Gallus gallus ACY1 (N-acyl-L-amino-acid amidohydrolase) [A0A1D5PAU7]

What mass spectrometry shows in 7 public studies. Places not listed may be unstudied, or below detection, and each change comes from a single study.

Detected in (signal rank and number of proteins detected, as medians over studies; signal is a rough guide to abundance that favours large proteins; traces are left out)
  liver  #190 of 5300 (1 study)
  midbrain  #510 of 5800 (1 study)
  breast muscle  #320 of 1300 (1 study)
  bursa of Fabricius (Gallus gallus with Reticuloendotheliosis virus)  #800 of 5600 (1 study)
  chondrogenic micromass culture  #1400 of 5900 (1 study)
  brain  #1700 of 6300 (1 study)

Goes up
  day 15 vs day 1 of chondrogenic culture, in chondrogenic micromass cultures from chicken embryonic limb bud chondroprogenitor cells: 1.6× (n=3)
  day 6 vs day 1 of chondrogenic culture, in chondrogenic micromass cultures from chicken embryonic limb bud chondroprogenitor cells: 2× (n=3)

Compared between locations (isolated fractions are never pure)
  migrasomes (collagen) vs cell body, in Gallus gallus embryo cells: 1.4× lower (n=3)
  migrasomes (trypsin) vs cell body, in Gallus gallus embryo cells: 1.5× lower (n=2)